== Protein phosphatase 1 regulatory subunit 13B (PPP1R13B), Sus scrofa ==

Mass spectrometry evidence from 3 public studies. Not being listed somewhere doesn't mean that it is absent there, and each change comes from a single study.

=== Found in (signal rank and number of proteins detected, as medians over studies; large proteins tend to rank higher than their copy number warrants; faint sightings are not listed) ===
  heart left ventricle — rank 2300 of 3500 (1 study)
  left atrium — rank 3500 of 5200 (1 study)
  right ventricle — rank 3500 of 5000 (1 study)
  pancreatic ductal organoids — rank 5300 of 8300 (1 study)